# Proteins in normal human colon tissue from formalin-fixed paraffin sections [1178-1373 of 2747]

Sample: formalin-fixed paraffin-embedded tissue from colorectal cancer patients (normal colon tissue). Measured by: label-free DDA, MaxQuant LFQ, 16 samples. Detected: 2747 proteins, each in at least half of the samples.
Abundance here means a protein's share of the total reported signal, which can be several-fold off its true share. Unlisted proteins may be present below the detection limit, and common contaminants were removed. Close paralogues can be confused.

1178. GNAO1 (Guanine nucleotide-binding protein G(o) subunit alpha): 90 ppm
1179. PSMD7 (26S proteasome non-ATPase regulatory subunit 7): 90 ppm
1180. SSR4 (Translocon-associated protein subunit delta): 89 ppm
1181. SSRP1 (FACT complex subunit SSRP1): 89 ppm
1182. MAT2B (Methionine adenosyltransferase 2 subunit beta): 89 ppm
1183. MYO1B (Unconventional myosin-Ib): 89 ppm, seen in 14 of 16
1184. NDUFB9 (NADH dehydrogenase [ubiquinone] 1 beta subcomplex subunit 9): 89 ppm
1185. SMC1A (Structural maintenance of chromosomes protein 1A): 89 ppm, seen in 15 of 16
1186. PSMC3 (26S proteasome regulatory subunit 6A): 89 ppm
1187. HCFC1 (Host cell factor 1): 88 ppm, seen in 15 of 16
1188. PTPRC (Receptor-type tyrosine-protein phosphatase C): 88 ppm, seen in 15 of 16
1189. PMM2 (Phosphomannomutase 2): 88 ppm, seen in 12 of 16
1190. ISOC1 (Isochorismatase domain-containing protein 1): 87 ppm
1191. TICAM2/TMED7 (TIR domain-containing adapter molecule 2): 87 ppm, seen in 13 of 16
1192. CRIP2 (Cysteine-rich protein 2): 87 ppm
1193. BZW1 (eIF5-mimic protein 2): 87 ppm
1194. SFXN3 (Sideroflexin-3): 87 ppm, seen in 14 of 16
1195. PSMD8 (26S proteasome non-ATPase regulatory subunit 8): 87 ppm
1196. SULT1A1 (Sulfotransferase 1A1): 87 ppm, seen in 14 of 16
1197. AKR1C3 (Aldo-keto reductase family 1 member C3): 86 ppm, seen in 13 of 16
1198. ERO1A (ERO1-like protein alpha): 86 ppm, seen in 14 of 16
1199. GAA (Lysosomal alpha-glucosidase): 86 ppm, seen in 13 of 16
1200. NOP58 (Nucleolar protein 58): 86 ppm, seen in 15 of 16
1201. TSPO (Translocator protein): 86 ppm, seen in 15 of 16
1202. SNRPA (U1 small nuclear ribonucleoprotein A): 86 ppm, seen in 15 of 16
1203. PAK2 (Serine/threonine-protein kinase PAK 2): 86 ppm
1204. ITGA7 (Integrin alpha-7): 85 ppm, seen in 14 of 16
1205. ACAT2 (Acetyl-CoA acetyltransferase, cytosolic): 85 ppm
1206. TMOD3 (Tropomodulin-3): 85 ppm
1207. ARL6IP5 (PRA1 family protein 3): 85 ppm
1208. ATP5MF/PTCD1 (ATP synthase F(0) complex subunit f, mitochondrial): 84 ppm
1209. GPX2 (Glutathione peroxidase 2): 84 ppm, seen in 14 of 16
1210. SURF4 (Surfeit locus protein 4): 84 ppm
1211. API5 (Apoptosis inhibitor 5): 84 ppm
1212. SPR (Sepiapterin reductase): 84 ppm
1213. CNPY2 (Protein canopy homolog 2): 84 ppm, seen in 14 of 16
1214. TFAM (Transcription factor A, mitochondrial): 83 ppm
1215. H2BC1 (Histone H2B type 1-A): 83 ppm, seen in 11 of 16
1216. THRAP3 (Thyroid hormone receptor-associated protein 3): 83 ppm, seen in 14 of 16
1217. GPD1L (Glycerol-3-phosphate dehydrogenase 1-like protein): 83 ppm
1218. NOP56 (Nucleolar protein 56): 83 ppm, seen in 15 of 16
1219. DDX6 (Probable ATP-dependent RNA helicase DDX6): 82 ppm
1220. S100A10 (Protein S100-A10): 82 ppm
1221. CAB39 (Calcium-binding protein 39): 82 ppm
1222. HACD3 (Very-long-chain (3R)-3-hydroxyacyl-CoA dehydratase 3): 82 ppm
1223. TNPO1 (Transportin-1): 82 ppm
1224. CCDC47 (PAT complex subunit CCDC47): 82 ppm, seen in 13 of 16
1225. NAPRT (Nicotinate phosphoribosyltransferase): 82 ppm
1226. HBG2 (Hemoglobin subunit gamma-2): 82 ppm, seen in 15 of 16
1227. SLC25A20 (Mitochondrial carnitine/acylcarnitine carrier protein): 82 ppm, seen in 14 of 16
1228. PSMD14 (26S proteasome non-ATPase regulatory subunit 14): 82 ppm
1229. FKBP2 (Peptidyl-prolyl cis-trans isomerase FKBP2): 82 ppm
1230. ETFDH (Electron transfer flavoprotein-ubiquinone oxidoreductase, mitochondrial): 81 ppm
1231. PGRMC2 (Membrane-associated progesterone receptor component 2): 81 ppm
1232. ILVBL (2-hydroxyacyl-CoA lyase 2): 81 ppm
1233. HLA-DRB1 (HLA class II histocompatibility antigen, DRB1 beta chain): 81 ppm, seen in 13 of 16
1234. SEC24C (Protein transport protein Sec24C): 81 ppm
1235. GNPDA1 (Glucosamine-6-phosphate deaminase 1): 81 ppm
1236. EWSR1 (RNA-binding protein EWS): 81 ppm, seen in 15 of 16
1237. USP14 (Ubiquitin carboxyl-terminal hydrolase 14): 81 ppm
1238. PICALM (Phosphatidylinositol-binding clathrin assembly protein): 81 ppm
1239. UBA2 (SUMO-activating enzyme subunit 2): 81 ppm, seen in 15 of 16
1240. PGRMC1 (Membrane-associated progesterone receptor component 1): 81 ppm
1241. SEC23A (Protein transport protein Sec23A): 81 ppm
1242. NHERF1 (Na(+)/H(+) exchange regulatory cofactor NHE-RF1): 80 ppm, seen in 12 of 16
1243. COL12A1 (Collagen alpha-1(XII) chain): 80 ppm
1244. H2AC20/H2AC18 (Histone H2A type 2-C): 80 ppm
1245. CTBP1 (C-terminal-binding protein 1): 80 ppm
1246. EHHADH (Peroxisomal bifunctional enzyme): 80 ppm, seen in 13 of 16
1247. LIMS1 (LIM and senescent cell antigen-like-containing domain protein 1): 80 ppm
1248. DHRS7 (Dehydrogenase/reductase SDR family member 7): 80 ppm
1249. PSMB6 (Proteasome subunit beta type-6): 79 ppm, seen in 15 of 16
1250. LLGL2 (LLGL scribble cell polarity complex component 2): 79 ppm, seen in 12 of 16
1251. PPP3CA (Protein phosphatase 3 catalytic subunit alpha): 79 ppm
1252. BLVRA (Biliverdin reductase A): 79 ppm
1253. DEK (Protein DEK): 79 ppm, seen in 13 of 16
1254. CYRIB (CYFIP-related Rac1 interactor B): 79 ppm
1255. DYNC1LI2 (Cytoplasmic dynein 1 light intermediate chain 2): 79 ppm
1256. STOML2 (Stomatin-like protein 2, mitochondrial): 79 ppm
1257. ETF1 (Eukaryotic peptide chain release factor subunit 1): 79 ppm
1258. PSMD12 (26S proteasome non-ATPase regulatory subunit 12): 78 ppm
1259. CLC (Galectin-10): 78 ppm, seen in 9 of 16
1260. PHPT1 (14 kDa phosphohistidine phosphatase): 78 ppm
1261. IPO7 (Importin-7): 78 ppm
1262. MGST1 (Microsomal glutathione S-transferase 1): 77 ppm, seen in 13 of 16
1263. PRMT1 (Protein arginine N-methyltransferase 1): 77 ppm, seen in 15 of 16
1264. CASP1 (Caspase-1): 77 ppm, seen in 14 of 16
1265. UMPS (Uridine 5'-monophosphate synthase): 77 ppm, seen in 15 of 16
1266. PKP3 (Plakophilin-3): 77 ppm, seen in 13 of 16
1267. OSBP (Oxysterol-binding protein 1): 77 ppm, seen in 11 of 16
1268. RAC2 (Ras-related C3 botulinum toxin substrate 2): 77 ppm, seen in 13 of 16
1269. DYNC1I2 (Cytoplasmic dynein 1 intermediate chain 2): 77 ppm
1270. CHD4 (Chromodomain-helicase-DNA-binding protein 4): 76 ppm
1271. SNX6 (Sorting nexin-6): 76 ppm
1272. HDHD5 (Haloacid dehalogenase-like hydrolase domain-containing 5): 76 ppm, seen in 14 of 16
1273. CHDH (Choline dehydrogenase, mitochondrial): 76 ppm, seen in 12 of 16
1274. FAH (Fumarylacetoacetase): 76 ppm
1275. RPS27 (Small ribosomal subunit protein eS27): 76 ppm, seen in 12 of 16
1276. CBX3 (Chromobox protein homolog 3): 75 ppm, seen in 15 of 16
1277. GLB1 (Beta-galactosidase): 75 ppm, seen in 12 of 16
1278. MAN2C1 (Alpha-mannosidase 2C1): 75 ppm, seen in 8 of 16
1279. HMGA1 (High mobility group protein HMG-I/HMG-Y): 75 ppm, seen in 11 of 16
1280. ELOB (Elongin-B): 75 ppm
1281. GALE (UDP-glucose 4-epimerase): 75 ppm, seen in 14 of 16
1282. PLPBP (Pyridoxal phosphate homeostasis protein): 75 ppm, seen in 14 of 16
1283. BPNT1 (3'(2'),5'-bisphosphate nucleotidase 1): 74 ppm
1284. HDAC1 (Histone deacetylase 1): 74 ppm, seen in 14 of 16
1285. CARS1 (Cysteine--tRNA ligase, cytoplasmic): 74 ppm
1286. DARS2 (Aspartate--tRNA ligase, mitochondrial): 74 ppm, seen in 12 of 16
1287. DNPH1 (5-hydroxymethyl-dUMP N-hydrolase): 74 ppm, seen in 14 of 16
1288. ASPH (Aspartyl/asparaginyl beta-hydroxylase): 74 ppm
1289. OCIAD1 (OCIA domain-containing protein 1): 74 ppm
1290. SUN2 (SUN domain-containing protein 2): 74 ppm
1291. NSFL1C (NSFL1 cofactor p47): 74 ppm
1292. NDUFB10 (NADH dehydrogenase [ubiquinone] 1 beta subcomplex subunit 10): 73 ppm, seen in 15 of 16
1293. COLGALT1 (Procollagen galactosyltransferase 1): 73 ppm, seen in 14 of 16
1294. SLC25A12 (Electrogenic aspartate/glutamate antiporter SLC25A12, mitochondrial): 73 ppm
1295. TWF1 (Twinfilin-1): 73 ppm, seen in 14 of 16
1296. RBM3 (RNA-binding protein 3): 73 ppm
1297. CD2AP (CD2-associated protein): 73 ppm, seen in 14 of 16
1298. TIMM44 (Mitochondrial import inner membrane translocase subunit TIM44): 73 ppm, seen in 15 of 16
1299. PRPSAP2 (Phosphoribosyl pyrophosphate synthase-associated protein 2): 73 ppm
1300. HNRNPA0 (Heterogeneous nuclear ribonucleoprotein A0): 73 ppm
1301. AP3D1 (AP-3 complex subunit delta-1): 73 ppm
1302. UBA6 (Ubiquitin-like modifier-activating enzyme 6): 73 ppm
1303. EIF5 (Eukaryotic translation initiation factor 5): 73 ppm
1304. BDH2 (Dehydrogenase/reductase SDR family member 6): 73 ppm
1305. GLG1 (Golgi apparatus protein 1): 72 ppm, seen in 13 of 16
1306. RAB21 (Ras-related protein Rab-21): 72 ppm
1307. CLIC4 (Chloride intracellular channel protein 4): 72 ppm
1308. PTPA (Serine/threonine-protein phosphatase 2A activator): 72 ppm
1309. MYL1/MYL3 (Myosin light chain 1/3, skeletal muscle isoform): 72 ppm, seen in 14 of 16
1310. ST6GALNAC1 (Alpha-N-acetylgalactosaminide alpha-2,6-sialyltransferase 1): 72 ppm, seen in 14 of 16
1311. CTSA (Lysosomal protective protein): 72 ppm, seen in 12 of 16
1312. FN3KRP (Ketosamine-3-kinase): 72 ppm
1313. TMEM109 (Voltage-gated monoatomic cation channel TMEM109): 71 ppm
1314. SH3KBP1 (SH3 domain-containing kinase-binding protein 1): 71 ppm, seen in 13 of 16
1315. QSOX1 (Sulfhydryl oxidase 1): 71 ppm, seen in 14 of 16
1316. COPS4 (COP9 signalosome complex subunit 4): 71 ppm
1317. FAM98B (Protein FAM98B): 71 ppm, seen in 15 of 16
1318. EIF3M (Eukaryotic translation initiation factor 3 subunit M): 71 ppm
1319. H1-10 (Histone H1.10): 71 ppm, seen in 15 of 16
1320. PCNA (Proliferating cell nuclear antigen): 71 ppm, seen in 13 of 16
1321. RPL39P5/RPL39 (Putative ribosomal protein eL39-like 5): 71 ppm, seen in 13 of 16
1322. DHRS11 (Dehydrogenase/reductase SDR family member 11): 71 ppm, seen in 15 of 16
1323. MCU (Calcium uniporter protein, mitochondrial): 71 ppm, seen in 14 of 16
1324. SERPINB9 (Serpin B9): 71 ppm
1325. ENO2 (Gamma-enolase): 71 ppm, seen in 15 of 16
1326. S100A13 (Protein S100-A13): 70 ppm
1327. NUP160 (Nuclear pore complex protein Nup160): 70 ppm, seen in 11 of 16
1328. TOMM40 (Mitochondrial import receptor subunit TOM40 homolog): 70 ppm, seen in 15 of 16
1329. OSTF1 (Osteoclast-stimulating factor 1): 70 ppm
1330. SH3BGRL3 (SH3 domain-binding glutamic acid-rich-like protein 3): 70 ppm, seen in 13 of 16
1331. SNRPA1 (U2 small nuclear ribonucleoprotein A'): 69 ppm, seen in 13 of 16
1332. YARS1 (Tyrosine--tRNA ligase, cytoplasmic): 69 ppm
1333. HNRNPDL (Heterogeneous nuclear ribonucleoprotein D-like): 69 ppm, seen in 15 of 16
1334. PDAP1 (28 kDa heat- and acid-stable phosphoprotein): 69 ppm, seen in 14 of 16
1335. OXSR1 (Serine/threonine-protein kinase OSR1): 69 ppm
1336. FDPS (Farnesyl pyrophosphate synthase): 69 ppm, seen in 14 of 16
1337. IST1 (IST1 homolog): 69 ppm
1338. INF2 (Inverted formin-2): 69 ppm, seen in 15 of 16
1339. CAP2 (Adenylyl cyclase-associated protein 2): 69 ppm, seen in 15 of 16
1340. LTB4DH: 68 ppm
1341. AHSA1 (Activator of 90 kDa heat shock protein ATPase homolog 1): 68 ppm
1342. SHMT1 (Serine hydroxymethyltransferase, cytosolic): 68 ppm
1343. ACOT13 (Acyl-coenzyme A thioesterase 13): 68 ppm, seen in 15 of 16
1344. EMD (Emerin): 68 ppm
1345. DDX46 (Probable ATP-dependent RNA helicase DDX46): 68 ppm, seen in 14 of 16
1346. M0QYT0 (RRM domain-containing protein): 68 ppm
1347. HPRT1 (Hypoxanthine-guanine phosphoribosyltransferase): 68 ppm
1348. ABCE1 (ATP-binding cassette sub-family E member 1): 68 ppm
1349. UBR4 (E3 ubiquitin-protein ligase UBR4): 68 ppm, seen in 15 of 16
1350. UQCR10 (Cytochrome b-c1 complex subunit 9): 68 ppm
1351. APOH (Beta-2-glycoprotein 1): 67 ppm
1352. C1QC (Complement C1q subcomponent subunit C): 67 ppm
1353. BCKDHA (2-oxoisovalerate dehydrogenase subunit alpha, mitochondrial): 67 ppm, seen in 12 of 16
1354. SRP68 (Signal recognition particle subunit SRP68): 67 ppm, seen in 15 of 16
1355. ECI2 (Enoyl-CoA delta isomerase 2): 67 ppm, seen in 12 of 16
1356. ARL1 (ADP-ribosylation factor-like protein 1): 67 ppm
1357. B7Z8Y3 (Double-stranded RNA-specific adenosine deaminase): 67 ppm, seen in 14 of 16
1358. ECHDC1 (Ethylmalonyl-CoA decarboxylase): 66 ppm
1359. NQO1 (NAD(P)H dehydrogenase [quinone] 1): 66 ppm, seen in 13 of 16
1360. GNB4 (Guanine nucleotide-binding protein subunit beta-4): 66 ppm, seen in 15 of 16
1361. SRP9 (Signal recognition particle 9 kDa protein): 66 ppm, seen in 14 of 16
1362. C11orf54 (Ester hydrolase C11orf54): 66 ppm
1363. RECQL (ATP-dependent DNA helicase Q1): 66 ppm
1364. CYB5B (Cytochrome b5 type B): 66 ppm, seen in 15 of 16
1365. VWA5A (von Willebrand factor A domain-containing protein 5A): 66 ppm, seen in 15 of 16
1366. NIT2 (Omega-amidase NIT2): 66 ppm, seen in 15 of 16
1367. IGLC2 (Immunoglobulin lambda constant 2): 66 ppm, seen in 13 of 16
1368. NXPE4 (NXPE family member 4): 65 ppm, seen in 11 of 16
1369. HEBP2 (Heme-binding protein 2): 65 ppm, seen in 15 of 16
1370. NES (Nestin): 65 ppm
1371. FHL2 (Four and a half LIM domains protein 2): 65 ppm, seen in 14 of 16
1372. CFL2 (Cofilin-2): 65 ppm, seen in 10 of 16
1373. TRPM4 (Transient receptor potential cation channel subfamily M member 4): 65 ppm, seen in 12 of 16